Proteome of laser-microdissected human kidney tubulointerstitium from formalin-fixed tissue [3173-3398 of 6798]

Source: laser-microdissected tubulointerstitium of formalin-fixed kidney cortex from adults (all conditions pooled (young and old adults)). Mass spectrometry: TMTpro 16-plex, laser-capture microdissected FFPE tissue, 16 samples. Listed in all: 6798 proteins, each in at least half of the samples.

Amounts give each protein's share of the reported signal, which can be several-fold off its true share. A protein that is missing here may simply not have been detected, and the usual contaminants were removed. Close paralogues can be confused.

3173. SLC25A46 (Mitochondrial outer membrane protein SLC25A46) [Q96AG3]; 57 ppm
3174. FDPS (Farnesyl pyrophosphate synthase) [P14324]; 57 ppm
3175. FRK (Tyrosine-protein kinase FRK) [P42685]; 57 ppm
3176. YTHDF3 (YTH domain-containing family protein 3) [Q7Z739]; 57 ppm
3177. HMGA1 (High mobility group protein HMG-I/HMG-Y) [P17096]; 57 ppm
3178. BAG2 (BAG family molecular chaperone regulator 2) [O95816]; 57 ppm
3179. BROX (BRO1 domain-containing protein BROX) [Q5VW32]; 56 ppm
3180. RPS28 (Small ribosomal subunit protein eS28) [P62857]; 56 ppm
3181. RBM22 (Pre-mRNA-splicing factor RBM22) [Q9NW64]; 56 ppm
3182. RNF123 (E3 ubiquitin-protein ligase RNF123) [Q5XPI4]; 56 ppm
3183. IFIT1 (Antiviral innate immune response effector IFIT1) [P09914]; 56 ppm
3184. GPR89B/GPR89A (Golgi pH regulator B) [P0CG08]; 56 ppm
3185. SNX8 (Sorting nexin-8) [Q9Y5X2]; 56 ppm
3186. EXOC6B (Exocyst complex component 6B) [Q9Y2D4]; 56 ppm
3187. TAB1 (TGF-beta-activated kinase 1 and MAP3K7-binding protein 1) [Q15750]; 56 ppm
3188. CHTOP (Chromatin target of PRMT1 protein) [Q9Y3Y2]; 56 ppm
3189. STX5 (Syntaxin-5) [Q13190]; 56 ppm
3190. EPB42 (Protein 4.2) [P16452]; 56 ppm
3191. ACOT11 (Acyl-coenzyme A thioesterase 11) [Q8WXI4]; 56 ppm
3192. ARMC8 (Armadillo repeat-containing protein 8) [Q8IUR7]; 56 ppm
3193. MRPL16 (Large ribosomal subunit protein uL16m) [Q9NX20]; 56 ppm
3194. RELA (Transcription factor p65) [Q04206]; 56 ppm
3195. AGPAT5 (1-acyl-sn-glycerol-3-phosphate acyltransferase epsilon) [Q9NUQ2]; 56 ppm
3196. MOCS2 (Molybdopterin synthase catalytic subunit) [O96007]; 56 ppm
3197. BSND (Barttin) [Q8WZ55]; 56 ppm
3198. PPT1 (Palmitoyl-protein thioesterase 1) [P50897]; 56 ppm
3199. CHUK (Inhibitor of nuclear factor kappa-B kinase subunit alpha) [O15111]; 56 ppm
3200. RASSF8 (Ras association domain-containing protein 8) [Q8NHQ8]; 56 ppm
3201. GTF2F2 (General transcription factor IIF subunit 2) [P13984]; 56 ppm
3202. FUNDC2 (FUN14 domain-containing protein 2) [Q9BWH2]; 56 ppm
3203. SELENOH (Selenoprotein H) [Q8IZQ5]; 56 ppm
3204. RAB34 (Ras-related protein Rab-34) [Q9BZG1]; 56 ppm
3205. RINT1 (RAD50-interacting protein 1) [Q6NUQ1]; 56 ppm
3206. SGPL1 (Sphingosine-1-phosphate lyase 1) [O95470]; 56 ppm
3207. XRN1 (5'-3' exoribonuclease 1) [Q8IZH2]; 56 ppm
3208. ACP2 (Lysosomal acid phosphatase) [P11117]; 56 ppm
3209. DCTD (Deoxycytidylate deaminase) [P32321]; 56 ppm
3210. MYL3 (Myosin light chain 3) [P08590]; 56 ppm
3211. TOM1L1 (TOM1-like protein 1) [O75674]; 56 ppm
3212. HM13 (Signal peptide peptidase) [Q8TCT9]; 56 ppm
3213. FAM98C (Protein FAM98C) [Q17RN3]; 56 ppm
3214. COMTD1 (Catechol O-methyltransferase domain-containing protein 1) [Q86VU5]; 56 ppm
3215. COL5A1 (Collagen alpha-1(V) chain) [P20908]; 55 ppm
3216. TRIM3 (Tripartite motif-containing protein 3) [O75382]; 55 ppm
3217. GIMAP4 (GTPase IMAP family member 4) [Q9NUV9]; 55 ppm
3218. SH3GLB2 (Endophilin-B2) [Q9NR46]; 55 ppm
3219. CALML4 (Calmodulin-like protein 4) [Q96GE6]; 55 ppm
3220. NMRAL1 (NmrA-like family domain-containing protein 1) [Q9HBL8]; 55 ppm
3221. NUP88 (Nuclear pore complex protein Nup88) [Q99567]; 55 ppm
3222. HECTD1 (E3 ubiquitin-protein ligase HECTD1) [Q9ULT8]; 55 ppm
3223. ERH (Enhancer of rudimentary homolog) [P84090]; 55 ppm
3224. SH3GLB1 (Endophilin-B1) [Q9Y371]; 55 ppm
3225. AGPAT1 (1-acyl-sn-glycerol-3-phosphate acyltransferase alpha) [Q99943]; 55 ppm
3226. ARSB (Arylsulfatase B) [P15848]; 55 ppm
3227. EMC2 (ER membrane protein complex subunit 2) [Q15006]; 55 ppm
3228. WDR72 (WD repeat-containing protein 72) [Q3MJ13]; 55 ppm
3229. GSTA2 (Glutathione S-transferase A2) [P09210]; 55 ppm
3230. RRM2B (Ribonucleoside-diphosphate reductase subunit M2 B) [Q7LG56]; 55 ppm
3231. SLCO2A1 (Solute carrier organic anion transporter family member 2A1) [Q92959]; 55 ppm
3232. GEMIN5 (Gem-associated protein 5) [Q8TEQ6]; 55 ppm
3233. MRPL53 (Large ribosomal subunit protein mL53) [Q96EL3]; 55 ppm
3234. NEBL (Nebulette) [O76041]; 55 ppm
3235. ADRM1 (Proteasomal ubiquitin receptor ADRM1) [Q16186]; 55 ppm
3236. CLTRN (Collectrin) [Q9HBJ8]; 55 ppm
3237. VPS28 (Vacuolar protein sorting-associated protein 28 homolog) [Q9UK41]; 55 ppm
3238. THSD7A (Thrombospondin type-1 domain-containing protein 7A) [Q9UPZ6]; 55 ppm
3239. SMPDL3A (Cyclic GMP-AMP phosphodiesterase SMPDL3A) [Q92484]; 55 ppm
3240. MSRB2 (Methionine-R-sulfoxide reductase B2, mitochondrial) [Q9Y3D2]; 55 ppm
3241. RBM10 (RNA-binding protein 10) [P98175]; 55 ppm
3242. SHROOM2 (Protein Shroom2) [Q13796]; 55 ppm
3243. TBL1XR1 (F-box-like/WD repeat-containing protein TBL1XR1) [Q9BZK7]; 55 ppm
3244. PPIL4 (Peptidyl-prolyl cis-trans isomerase-like 4) [Q8WUA2]; 55 ppm
3245. SFRP1 (Secreted frizzled-related protein 1) [Q8N474]; 55 ppm
3246. ATP5MJ (ATP synthase F(0) complex subunit j, mitochondrial) [P56378]; 55 ppm
3247. SGSH (N-sulphoglucosamine sulphohydrolase) [P51688]; 55 ppm
3248. CNOT3 (CCR4-NOT transcription complex subunit 3) [O75175]; 55 ppm
3249. COQ6 (Ubiquinone biosynthesis monooxygenase COQ6, mitochondrial) [Q9Y2Z9]; 55 ppm
3250. SDC1 (Syndecan-1) [P18827]; 55 ppm
3251. DYNC2H1 (Cytoplasmic dynein 2 heavy chain 1) [Q8NCM8]; 55 ppm
3252. MAP2K4 (Dual specificity mitogen-activated protein kinase kinase 4) [P45985]; 55 ppm
3253. MCTS1 (Malignant T-cell-amplified sequence 1) [Q9ULC4]; 55 ppm
3254. RAB8B (Ras-related protein Rab-8B) [Q92930]; 55 ppm
3255. MBLAC2 (Acyl-coenzyme A thioesterase MBLAC2) [Q68D91]; 55 ppm
3256. DNAJC1 (DnaJ homolog subfamily C member 1) [Q96KC8]; 54 ppm
3257. MRPL2 (Large ribosomal subunit protein uL2m) [Q5T653]; 54 ppm
3258. DNAJC19 (Mitochondrial import inner membrane translocase subunit TIM14) [Q96DA6]; 54 ppm
3259. RARS2 (Probable arginine--tRNA ligase, mitochondrial) [Q5T160]; 54 ppm
3260. ARL6IP1 (ADP-ribosylation factor-like protein 6-interacting protein 1) [Q15041]; 54 ppm
3261. TRAPPC10 (Trafficking protein particle complex subunit 10) [P48553]; 54 ppm
3262. ABCB6 (ATP-binding cassette sub-family B member 6) [Q9NP58]; 54 ppm
3263. ARMCX1 (Armadillo repeat-containing X-linked protein 1) [Q9P291]; 54 ppm
3264. ATP2B1 (Plasma membrane calcium-transporting ATPase 1) [P20020]; 54 ppm
3265. MTMR10 (Myotubularin-related protein 10) [Q9NXD2]; 54 ppm
3266. COL8A1 (Collagen alpha-1(VIII) chain) [P27658]; 54 ppm
3267. PYCARD (Apoptosis-associated speck-like protein containing a CARD) [Q9ULZ3]; 54 ppm
3268. VIPAS39 (Spermatogenesis-defective protein 39 homolog) [Q9H9C1]; 54 ppm
3269. CASP6 (Caspase-6) [P55212]; 54 ppm
3270. PLOD1 (Procollagen-lysine,2-oxoglutarate 5-dioxygenase 1) [Q02809]; 54 ppm
3271. SRP14 (Signal recognition particle 14 kDa protein) [P37108]; 54 ppm
3272. ADI1 (Acireductone dioxygenase) [Q9BV57]; 54 ppm
3273. UBFD1 (Ubiquitin domain-containing protein UBFD1) [O14562]; 54 ppm
3274. MGLL (Monoglyceride lipase) [Q99685]; 54 ppm
3275. FLRT3 (Leucine-rich repeat transmembrane protein FLRT3) [Q9NZU0]; 54 ppm
3276. ENPP3 (Ectonucleotide pyrophosphatase/phosphodiesterase family member 3) [O14638]; 54 ppm
3277. VPS11 (Vacuolar protein sorting-associated protein 11 homolog) [Q9H270]; 54 ppm
3278. PPIH (Peptidyl-prolyl cis-trans isomerase H) [O43447]; 54 ppm
3279. POTEE/POTEF (POTE ankyrin domain family member E) [Q6S8J3]; 54 ppm
3280. MTG1 (Mitochondrial ribosome-associated GTPase 1) [Q9BT17]; 54 ppm
3281. GTF3C4 (General transcription factor 3C polypeptide 4) [Q9UKN8]; 54 ppm
3282. NECTIN2 (Nectin-2) [Q92692]; 54 ppm
3283. SDHC (Succinate dehydrogenase cytochrome b560 subunit, mitochondrial) [Q99643]; 53 ppm
3284. KIF2A (Kinesin-like protein KIF2A) [O00139]; 53 ppm
3285. TMED8 (Protein TMED8) [Q6PL24]; 53 ppm
3286. ELMOD2 (ELMO domain-containing protein 2) [Q8IZ81]; 53 ppm
3287. MAPRE2 (Microtubule-associated protein RP/EB family member 2) [Q15555]; 53 ppm
3288. PPP3CA (Protein phosphatase 3 catalytic subunit alpha) [Q08209]; 53 ppm
3289. VPS16 (Vacuolar protein sorting-associated protein 16 homolog) [Q9H269]; 53 ppm
3290. SEPTIN10 (Septin-10) [Q9P0V9]; 53 ppm
3291. IGKV3-15/IGKV3D-7 (Immunoglobulin kappa variable 3-15) [P01624]; 53 ppm
3292. TSTD1 (Thiosulfate:glutathione sulfurtransferase) [Q8NFU3]; 53 ppm
3293. NUP85 (Nuclear pore complex protein Nup85) [Q9BW27]; 53 ppm
3294. RDH10 (Retinol dehydrogenase 10) [Q8IZV5]; 53 ppm
3295. SNRPB2 (U2 small nuclear ribonucleoprotein B'') [P08579]; 53 ppm
3296. GTPBP10 (GTP-binding protein 10) [A4D1E9]; 53 ppm
3297. IDI1 (Isopentenyl-diphosphate Delta-isomerase 1) [Q13907]; 53 ppm
3298. PELO (Protein pelota homolog) [Q9BRX2]; 53 ppm
3299. TBC1D17 (TBC1 domain family member 17) [Q9HA65]; 53 ppm
3300. SRR (Serine racemase) [Q9GZT4]; 53 ppm
3301. DNAJC9 (DnaJ homolog subfamily C member 9) [Q8WXX5]; 53 ppm
3302. ADO (2-aminoethanethiol dioxygenase) [Q96SZ5]; 53 ppm
3303. UNC119B (Protein unc-119 homolog B) [A6NIH7]; 53 ppm
3304. HABP4 (Intracellular hyaluronan-binding protein 4) [Q5JVS0]; 53 ppm
3305. PAXX (Protein PAXX) [Q9BUH6]; 53 ppm
3306. TMEM143 (Transmembrane protein 143) [Q96AN5]; 53 ppm
3307. FABP5 (Fatty acid-binding protein 5) [Q01469]; 53 ppm
3308. MRTO4 (mRNA turnover protein 4 homolog) [Q9UKD2]; 53 ppm
3309. BCAS2 (Pre-mRNA-splicing factor SPF27) [O75934]; 53 ppm
3310. PSMD7 (26S proteasome non-ATPase regulatory subunit 7) [P51665]; 53 ppm
3311. PDGFRB (Platelet-derived growth factor receptor beta) [P09619]; 53 ppm
3312. TSC1 (Hamartin) [Q92574]; 53 ppm
3313. LMF2 (Lipase maturation factor 2) [Q9BU23]; 53 ppm
3314. DTNB (Dystrobrevin beta) [O60941]; 53 ppm
3315. SLC2A2 (Solute carrier family 2, facilitated glucose transporter member 2) [P11168]; 53 ppm
3316. ARHGAP24 (Rho GTPase-activating protein 24) [Q8N264]; 53 ppm
3317. PAK4 (Serine/threonine-protein kinase PAK 4) [O96013]; 52 ppm
3318. PON2 (Serum paraoxonase/arylesterase 2) [Q15165]; 52 ppm
3319. PIGT (GPI-anchor transamidase component PIGT) [Q969N2]; 52 ppm
3320. FXR2 (RNA-binding protein FXR2) [P51116]; 52 ppm
3321. TFIP11 (Tuftelin-interacting protein 11) [Q9UBB9]; 52 ppm
3322. SLC27A1 (Long-chain fatty acid transport protein 1) [Q6PCB7]; 52 ppm
3323. PHKA2 (Phosphorylase b kinase regulatory subunit alpha, liver isoform) [P46019]; 52 ppm
3324. ERLEC1 (Endoplasmic reticulum lectin 1) [Q96DZ1]; 52 ppm
3325. SGTA (Small glutamine-rich tetratricopeptide repeat-containing protein alpha) [O43765]; 52 ppm
3326. PARD6B (Partitioning defective 6 homolog beta) [Q9BYG5]; 52 ppm
3327. IGF2BP2 (Insulin-like growth factor 2 mRNA-binding protein 2) [Q9Y6M1]; 52 ppm
3328. EMC8 (ER membrane protein complex subunit 8) [O43402]; 52 ppm
3329. RDH11 (Retinol dehydrogenase 11) [Q8TC12]; 52 ppm
3330. ACOT8 (Acyl-coenzyme A thioesterase 8) [O14734]; 52 ppm
3331. AGO2 (Protein argonaute-2) [Q9UKV8]; 52 ppm
3332. IL16 (Pro-interleukin-16) [Q14005]; 52 ppm
3333. LAMP2 (Lysosome-associated membrane glycoprotein 2) [P13473]; 52 ppm
3334. HOMER3 (Homer protein homolog 3) [Q9NSC5]; 52 ppm
3335. FAM136A (Protein FAM136A) [Q96C01]; 52 ppm
3336. FIP1L1 (Pre-mRNA 3'-end-processing factor FIP1) [Q6UN15]; 52 ppm
3337. FARP2 (FERM, ARHGEF and pleckstrin domain-containing protein 2) [O94887]; 52 ppm
3338. AHCYL2 (Adenosylhomocysteinase 3) [Q96HN2]; 52 ppm
3339. ADNP (Activity-dependent neuroprotector homeobox protein) [Q9H2P0]; 52 ppm
3340. ANKIB1 (Ankyrin repeat and IBR domain-containing protein 1) [Q9P2G1]; 52 ppm
3341. ANG (Angiogenin) [P03950]; 52 ppm
3342. H2AX (Histone H2AX) [P16104]; 52 ppm
3343. PKD2 (Polycystin-2) [Q13563]; 52 ppm
3344. PIK3AP1 (Phosphoinositide 3-kinase adapter protein 1) [Q6ZUJ8]; 52 ppm
3345. FBXO7 (F-box only protein 7) [Q9Y3I1]; 51 ppm
3346. PPM1H (Protein phosphatase 1H) [Q9ULR3]; 51 ppm
3347. CISD2 (CDGSH iron-sulfur domain-containing protein 2) [Q8N5K1]; 51 ppm
3348. PHACTR4 (Phosphatase and actin regulator 4) [Q8IZ21]; 51 ppm
3349. ZNF326 (DBIRD complex subunit ZNF326) [Q5BKZ1]; 51 ppm
3350. MICU1 (Calcium uptake protein 1, mitochondrial) [Q9BPX6]; 51 ppm
3351. NMD3 (60S ribosomal export protein NMD3) [Q96D46]; 51 ppm
3352. SLC1A5 (Neutral amino acid transporter B(0)) [Q15758]; 51 ppm
3353. HSPB8 (Heat shock protein beta-8) [Q9UJY1]; 51 ppm
3354. MYCBP2 (E3 ubiquitin-protein ligase MYCBP2) [O75592]; 51 ppm
3355. ARHGAP5 (Rho GTPase-activating protein 5) [Q13017]; 51 ppm
3356. BPGM (Bisphosphoglycerate mutase) [P07738]; 51 ppm
3357. CASP8 (Caspase-8) [Q14790]; 51 ppm
3358. HDDC3 (Guanosine-3',5'-bis(diphosphate) 3'-pyrophosphohydrolase MESH1) [Q8N4P3]; 51 ppm
3359. KDSR (3-ketodihydrosphingosine reductase) [Q06136]; 51 ppm
3360. SF3B6 (Splicing factor 3B subunit 6) [Q9Y3B4]; 51 ppm
3361. RRAGC (Ras-related GTP-binding protein C) [Q9HB90]; 51 ppm
3362. PTPRC (Receptor-type tyrosine-protein phosphatase C) [P08575]; 51 ppm
3363. NELFB (Negative elongation factor B) [Q8WX92]; 51 ppm
3364. DOCK6 (Dedicator of cytokinesis protein 6) [Q96HP0]; 51 ppm
3365. COG8 (Conserved oligomeric Golgi complex subunit 8) [Q96MW5]; 51 ppm
3366. NAA50 (N-alpha-acetyltransferase 50) [Q9GZZ1]; 51 ppm
3367. PCOLCE (Procollagen C-endopeptidase enhancer 1) [Q15113]; 51 ppm
3368. EIF3K (Eukaryotic translation initiation factor 3 subunit K) [Q9UBQ5]; 51 ppm
3369. PAFAH2 (Platelet-activating factor acetylhydrolase 2, cytoplasmic) [Q99487]; 51 ppm
3370. PPP1R10 (Serine/threonine-protein phosphatase 1 regulatory subunit 10) [Q96QC0]; 51 ppm
3371. ALPL (Alkaline phosphatase, tissue-nonspecific isozyme) [P05186]; 51 ppm
3372. PABPN1 (Polyadenylate-binding protein 2) [Q86U42]; 51 ppm
3373. ELP3 (Elongator complex protein 3) [Q9H9T3]; 51 ppm
3374. AKAP13 (A-kinase anchor protein 13) [Q12802]; 51 ppm
3375. TRADD (Tumor necrosis factor receptor type 1-associated DEATH domain protein) [Q15628]; 51 ppm
3376. TRAPPC9 (Trafficking protein particle complex subunit 9) [Q96Q05]; 50 ppm
3377. UBA7 (Ubiquitin-like modifier-activating enzyme 7) [P41226]; 50 ppm
3378. MCUR1 (Mitochondrial calcium uniporter regulator 1) [Q96AQ8]; 50 ppm
3379. MRPS30 (Large ribosomal subunit protein mL65) [Q9NP92]; 50 ppm
3380. MRPS2 (Small ribosomal subunit protein uS2m) [Q9Y399]; 50 ppm
3381. RPL27A (Large ribosomal subunit protein uL15) [P46776]; 50 ppm
3382. CAMK1 (Calcium/calmodulin-dependent protein kinase type 1) [Q14012]; 50 ppm
3383. C17orf75 (Protein Njmu-R1) [Q9HAS0]; 50 ppm
3384. GMFG (Glia maturation factor gamma) [O60234]; 50 ppm
3385. KLHL22 (Kelch-like protein 22) [Q53GT1]; 50 ppm
3386. IFT27 (Intraflagellar transport protein 27 homolog) [Q9BW83]; 50 ppm
3387. SPCS2 (Signal peptidase complex subunit 2) [Q15005]; 50 ppm
3388. RCC2 (Protein RCC2) [Q9P258]; 50 ppm
3389. SLC13A3 (Na(+)/dicarboxylate cotransporter 3) [Q8WWT9]; 50 ppm
3390. EPDR1 (Mammalian ependymin-related protein 1) [Q9UM22]; 50 ppm
3391. NQO1 (NAD(P)H dehydrogenase [quinone] 1) [P15559]; 50 ppm
3392. TM9SF3 (Transmembrane 9 superfamily member 3) [Q9HD45]; 50 ppm
3393. MTFR1L (Mitochondrial fission regulator 1-like) [Q9H019]; 50 ppm
3394. YARS2 (Tyrosine--tRNA ligase, mitochondrial) [Q9Y2Z4]; 50 ppm
3395. DCAF8 (DDB1- and CUL4-associated factor 8) [Q5TAQ9]; 50 ppm
3396. MYCBP (c-Myc-binding protein) [Q99417]; 50 ppm
3397. CSNK1A1/CSNK1A1L (Casein kinase I isoform alpha) [P48729]; 50 ppm
3398. SEPTIN4 (Septin-4) [O43236]; 50 ppm